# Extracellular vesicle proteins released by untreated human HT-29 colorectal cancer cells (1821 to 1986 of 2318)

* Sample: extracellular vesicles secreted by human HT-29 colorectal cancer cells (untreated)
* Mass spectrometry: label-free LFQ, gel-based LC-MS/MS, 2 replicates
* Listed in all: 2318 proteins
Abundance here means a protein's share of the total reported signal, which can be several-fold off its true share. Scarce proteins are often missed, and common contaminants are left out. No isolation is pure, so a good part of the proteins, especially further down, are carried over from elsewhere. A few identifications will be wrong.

| gene name | description | abundance (ppm) | seen in |
| --- | --- | --- | --- |
| SLC1A4 | Neutral amino acid transporter A | 15 | 1/2 |
| UBTD2 | Ubiquitin domain-containing protein 2 | 15 | 2/2 |
| NHLRC2 | NHL repeat-containing protein 2 | 15 | 2/2 |
| MTHFS | 5-formyltetrahydrofolate cyclo-ligase | 15 | 2/2 |
| TIPRL | TIP41-like protein | 15 | 2/2 |
| SCAMP2 | Secretory carrier-associated membrane protein 2 | 15 | 1/2 |
| NAXE | NAD(P)H-hydrate epimerase | 15 | 2/2 |
| VBP1 | Prefoldin subunit 3 | 15 | 1/2 |
| SMCHD1 | Structural maintenance of chromosomes flexible hinge domain-containing protein 1 | 15 | 2/2 |
| EEPD1 | Endonuclease/exonuclease/phosphatase family domain-containing protein 1 | 15 | 1/2 |
| PRPF4 | U4/U6 small nuclear ribonucleoprotein Prp4 | 15 | 1/2 |
| MTOR | Serine/threonine-protein kinase mTOR | 15 | 2/2 |
| LSM6 | U6 snRNA-associated Sm-like protein LSm6 | 15 | 1/2 |
| POLR2B | DNA-directed RNA polymerase II subunit RPB2 | 15 | 1/2 |
| MRPL12 | Large ribosomal subunit protein bL12m | 14 | 1/2 |
| TNFRSF10A | Tumor necrosis factor receptor superfamily member 10A | 14 | 1/2 |
| UBE3A | Ubiquitin-protein ligase E3A | 14 | 2/2 |
| SF3B5 | Splicing factor 3B subunit 5 | 14 | 1/2 |
| PITHD1 | PITH domain-containing protein 1 | 14 | 1/2 |
| CSK/MATK | Tyrosine-protein kinase CSK | 14 | 1/2 |
| GAR1 | H/ACA ribonucleoprotein complex subunit 1 | 14 | 1/2 |
| ACO2 | Aconitate hydratase, mitochondrial | 14 | 1/2 |
| TOMM34 | Mitochondrial import receptor subunit TOM34 | 14 | 1/2 |
| ADK | Adenosine kinase | 14 | 1/2 |
| EIF4G2 | Eukaryotic translation initiation factor 4 gamma 2 | 14 | 1/2 |
| CANT1 | Soluble calcium-activated nucleotidase 1 | 14 | 1/2 |
| KRTCAP3 | Keratinocyte-associated protein 3 | 14 | 2/2 |
| EPHB6 | Ephrin type-B receptor 6 | 14 | 2/2 |
| CCAR1 | Cell division cycle and apoptosis regulator protein 1 | 14 | 1/2 |
| GRWD1 | Glutamate-rich WD repeat-containing protein 1 | 14 | 1/2 |
| DNM1 | Dynamin-1 | 14 | 1/2 |
| RRP9 | U3 small nucleolar RNA-interacting protein 2 | 14 | 1/2 |
| BRI3BP/ARHGEF17 | BRI3-binding protein | 14 | 1/2 |
| MBLAC2 | Acyl-coenzyme A thioesterase MBLAC2 | 14 | 1/2 |
| WDR11 | WD repeat-containing protein 11 | 14 | 2/2 |
| SLC7A8 | Large neutral amino acids transporter small subunit 2 | 14 | 1/2 |
| NAGK | N-acetyl-D-glucosamine kinase | 14 | 1/2 |
| PRKACA/PRKACB | cAMP-dependent protein kinase catalytic subunit alpha | 14 | 1/2 |
| GBA1 | Lysosomal acid glucosylceramidase | 14 | 1/2 |
| CPSF1 | Cleavage and polyadenylation specificity factor subunit 1 | 14 | 1/2 |
| PAIP1 | Polyadenylate-binding protein-interacting protein 1 | 14 | 1/2 |
| RFC3 | Replication factor C subunit 3 | 14 | 1/2 |
| PIN4 | Peptidyl-prolyl cis-trans isomerase NIMA-interacting 4 | 14 | 1/2 |
| CSNK2A2 | Casein kinase II subunit alpha' | 14 | 1/2 |
| SART3 | Spliceosome associated factor 3, U4/U6 recycling protein | 14 | 1/2 |
| SH3GL1/SH3GL2 | Endophilin-A2 | 14 | 1/2 |
| RAB12 | Ras-related protein Rab-12 | 14 | 1/2 |
| SNX9 | Sorting nexin-9 | 13 | 1/2 |
| SLC5A6 | Sodium-dependent multivitamin transporter | 13 | 1/2 |
| DHRS11 | Dehydrogenase/reductase SDR family member 11 | 13 | 2/2 |
| PGM3 | Phosphoacetylglucosamine mutase | 13 | 1/2 |
| THYN1 | Thymocyte nuclear protein 1 | 13 | 1/2 |
| B3GAT3/B3GAT2 | Galactosylgalactosylxylosylprotein 3-beta-glucuronosyltransferase 3 | 13 | 2/2 |
| CHCHD3 | MICOS complex subunit MIC19 | 13 | 1/2 |
| UCHL5 | Ubiquitin carboxyl-terminal hydrolase isozyme L5 | 13 | 1/2 |
| TBK1/IKBKE | Serine/threonine-protein kinase TBK1 | 13 | 1/2 |
| SKIC8 | Superkiller complex protein 8 | 13 | 1/2 |
| GALK2 | N-acetylgalactosamine kinase | 13 | 1/2 |
| DCK | Deoxycytidine kinase | 13 | 1/2 |
| TLE3 | Transducin-like enhancer protein 3 | 13 | 1/2 |
| DDOST | Dolichyl-diphosphooligosaccharide--protein glycosyltransferase 48 kDa subunit | 13 | 1/2 |
| NXN | Nucleoredoxin | 13 | 1/2 |
| STX2 | Syntaxin-2 | 13 | 1/2 |
| CASP3 | Caspase-3 | 13 | 1/2 |
| SERPINB9 | Serpin B9 | 13 | 1/2 |
| VPS26B | Vacuolar protein sorting-associated protein 26B | 13 | 1/2 |
| ULBP3/ULBP1 | UL16-binding protein 3 | 13 | 1/2 |
| SNRPF | Small nuclear ribonucleoprotein F | 13 | 1/2 |
| PAK1 | Serine/threonine-protein kinase PAK 1 | 13 | 1/2 |
| CARMIL1 | F-actin-uncapping protein LRRC16A | 13 | 1/2 |
| HM13 | Signal peptide peptidase | 13 | 2/2 |
| ABCG2 | Broad substrate specificity ATP-binding cassette transporter ABCG2 | 13 | 2/2 |
| MAPK14 | Mitogen-activated protein kinase 14 | 12 | 1/2 |
| ATP5PB | ATP synthase peripheral stalk subunit b, mitochondrial | 12 | 1/2 |
| SOSTDC1 | Sclerostin domain-containing protein 1 | 12 | 1/2 |
| TBCD | Tubulin-specific chaperone D | 12 | 1/2 |
| KIFBP | KIF-binding protein | 12 | 1/2 |
| MLF2 | Myeloid leukemia factor 2 | 12 | 1/2 |
| LXN | Latexin | 12 | 1/2 |
| PGP | Glycerol-3-phosphate phosphatase | 12 | 1/2 |
| ETHE1 | Persulfide dioxygenase ETHE1, mitochondrial | 12 | 1/2 |
| PAK4/PAK5 | Serine/threonine-protein kinase PAK 4 | 12 | 1/2 |
| NAA25 | N-alpha-acetyltransferase 25, NatB auxiliary subunit | 12 | 2/2 |
| WDR18 | WD repeat-containing protein 18 | 12 | 1/2 |
| DNAJC13 | DnaJ homolog subfamily C member 13 | 12 | 2/2 |
| CARM1 | Histone-arginine methyltransferase CARM1 | 12 | 1/2 |
| THOC3 | THO complex subunit 3 | 12 | 1/2 |
| MGST1 | Microsomal glutathione S-transferase 1 | 12 | 1/2 |
| ECHS1 | Enoyl-CoA hydratase, mitochondrial | 12 | 1/2 |
| RABGGTA | Geranylgeranyl transferase type-2 subunit alpha | 12 | 2/2 |
| NRP1 | Neuropilin-1 | 12 | 1/2 |
| TRMT6 | tRNA (adenine(58)-N(1))-methyltransferase non-catalytic subunit TRM6 | 12 | 1/2 |
| HSPA14 | Heat shock 70 kDa protein 14 | 12 | 1/2 |
| MYBBP1A | Myb-binding protein 1A | 12 | 2/2 |
| RAP1GDS1 | Rap1 GTPase-GDP dissociation stimulator 1 | 12 | 1/2 |
| BRI3 | Membrane protein BRI3 | 12 | 2/2 |
| CUL4A | Cullin-4A | 12 | 1/2 |
| VPS36 | Vacuolar protein-sorting-associated protein 36 | 12 | 1/2 |
| GALNT6 | Polypeptide N-acetylgalactosaminyltransferase 6 | 11 | 1/2 |
| VPS11 | Vacuolar protein sorting-associated protein 11 homolog | 11 | 2/2 |
| TCERG1/TCERG1L | Transcription elongation regulator 1 | 11 | 2/2 |
| EDAR | Tumor necrosis factor receptor superfamily member EDAR | 11 | 1/2 |
| CHLSN | Protein cholesin | 11 | 2/2 |
| ATP6V1D | V-type proton ATPase subunit D | 11 | 1/2 |
| DAD1 | Dolichyl-diphosphooligosaccharide--protein glycosyltransferase subunit DAD1 | 11 | 1/2 |
| ATP6V1H | V-type proton ATPase subunit H | 11 | 1/2 |
| EIF2B2 | Translation initiation factor eIF2B subunit beta | 11 | 1/2 |
| NOS3 | Nitric oxide synthase 3 | 11 | 1/2 |
| SLC6A6/SLC6A13/SLC6A11 | Sodium- and chloride-dependent taurine transporter | 11 | 1/2 |
| TNFAIP2 | Tumor necrosis factor alpha-induced protein 2 | 11 | 2/2 |
| KLC1 | Kinesin light chain 1 | 11 | 1/2 |
| GRK2/GRK3 | Beta-adrenergic receptor kinase 1 | 11 | 1/2 |
| SCFD1 | Sec1 family domain-containing protein 1 | 11 | 2/2 |
| DYNLRB1/DYNLRB2 | Dynein light chain roadblock-type 1 | 11 | 1/2 |
| ABHD10 | Palmitoyl-protein thioesterase ABHD10, mitochondrial | 11 | 2/2 |
| QSOX2 | Sulfhydryl oxidase 2 | 11 | 2/2 |
| SPCS3 | Signal peptidase complex subunit 3 | 11 | 1/2 |
| UBA5 | Ubiquitin-like modifier-activating enzyme 5 | 11 | 1/2 |
| SAMHD1 | Deoxynucleoside triphosphate triphosphohydrolase SAMHD1 | 11 | 1/2 |
| ATP9A/ATP9B | Probable phospholipid-transporting ATPase IIA | 11 | 1/2 |
| RABGAP1/RABGAP1L | Rab GTPase-activating protein 1 | 11 | 1/2 |
| CEACAM6 | Cell adhesion molecule CEACAM6 | 11 | 2/2 |
| ATP6V1G1/ATP6V1G2 | V-type proton ATPase subunit G 1 | 11 | 1/2 |
| TK1 | Thymidine kinase, cytosolic | 11 | 1/2 |
| OAF | Out at first protein homolog | 11 | 1/2 |
| EPHA1 | Ephrin type-A receptor 1 | 11 | 1/2 |
| NUP93 | Nuclear pore complex protein Nup93 | 11 | 1/2 |
| EXOSC1 | Exosome complex component CSL4 | 11 | 1/2 |
| RRM2 | Ribonucleoside-diphosphate reductase subunit M2 | 11 | 1/2 |
| POF1B | Protein POF1B | 11 | 1/2 |
| PEF1 | Peflin | 11 | 1/2 |
| HIP1R | Huntingtin-interacting protein 1-related protein | 11 | 1/2 |
| GLIPR2 | Golgi-associated plant pathogenesis-related protein 1 | 11 | 1/2 |
| LSM12 | Protein LSM12 | 11 | 2/2 |
| ATP8B1/ATP8B4/ATP10A | Phospholipid-transporting ATPase IC | 11 | 1/2 |
| MPP7 | MAGUK p55 subfamily member 7 | 11 | 1/2 |
| POLR2A | DNA-directed RNA polymerase II subunit RPB1 | 11 | 1/2 |
| DNAJC2 | DnaJ homolog subfamily C member 2 | 11 | 1/2 |
| CTNNBL1 | Beta-catenin-like protein 1 | 11 | 2/2 |
| OPA1 | Dynamin-like GTPase OPA1, mitochondrial | 11 | 1/2 |
| RNMT | mRNA cap guanine-N(7) methyltransferase | 10 | 1/2 |
| XRN2 | 5'-3' exoribonuclease 2 | 10 | 1/2 |
| GALNT3 | Polypeptide N-acetylgalactosaminyltransferase 3 | 10 | 1/2 |
| ATXN2L | Ataxin-2-like protein | 10 | 1/2 |
| PRKAR1A | cAMP-dependent protein kinase type I-alpha regulatory subunit | 10 | 1/2 |
| SPCS2 | Signal peptidase complex subunit 2 | 10 | 1/2 |
| SLC6A8 | Sodium- and chloride-dependent creatine transporter 1 | 10 | 1/2 |
| NTPCR | Cancer-related nucleoside-triphosphatase | 10 | 2/2 |
| IGBP1 | Immunoglobulin-binding protein 1 | 10 | 2/2 |
| SLCO4A1 | Solute carrier organic anion transporter family member 4A1 | 10 | 1/2 |
| PRKAG1/PRKAG2 | 5'-AMP-activated protein kinase subunit gamma-1 | 10 | 1/2 |
| BIRC6 | Dual E2 ubiquitin-conjugating enzyme/E3 ubiquitin-protein ligase BIRC6 | 10 | 1/2 |
| PLPBP | Pyridoxal phosphate homeostasis protein | 10 | 1/2 |
| ENOPH1 | Enolase-phosphatase E1 | 10 | 1/2 |
| LIPH | Lipase member H | 10 | 1/2 |
| DYNC1LI2 | Cytoplasmic dynein 1 light intermediate chain 2 | 10 | 2/2 |
| ADPGK | ADP-dependent glucokinase | 10 | 1/2 |
| ABCF2 | ATP-binding cassette sub-family F member 2 | 10 | 1/2 |
| RAB27B/RAB27A | Ras-related protein Rab-27B | 10 | 1/2 |
| RFC4 | Replication factor C subunit 4 | 10 | 1/2 |
| PCSK6 | Proprotein convertase subtilisin/kexin type 6 | 10 | 1/2 |
| AK6 | Adenylate kinase isoenzyme 6 | 10 | 1/2 |
| OGFR | Opioid growth factor receptor | 9.9 | 2/2 |
| ZDHHC14 | Palmitoyltransferase ZDHHC14 | 9.9 | 1/2 |
| RBM12 | RNA-binding protein 12 | 9.9 | 1/2 |
| FYN | Tyrosine-protein kinase Fyn | 9.9 | 1/2 |